## PC 56:4

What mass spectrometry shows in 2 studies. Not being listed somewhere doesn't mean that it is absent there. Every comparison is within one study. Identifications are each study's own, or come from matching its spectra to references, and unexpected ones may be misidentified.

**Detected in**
• medulla (Mus musculus) — 2 studies
• pons (Mus musculus) — 2 studies
• cerebral cortex (Mus musculus) — 1 study
• cerebellum (Mus musculus) — 1 study
• hippocampus (Mus musculus) — 1 study
• hypothalamus (Mus musculus) — 1 study
• midbrain (Mus musculus) — 1 study
• olfactory bulb (Mus musculus) — 1 study
• thalamus (Mus musculus) — 1 study
• basal ganglia (Mus musculus) — 1 study

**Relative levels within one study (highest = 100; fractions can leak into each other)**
• Mus musculus: medulla 100, thalamus 95, pons 83, olfactory bulb 76, down to cerebral cortex 20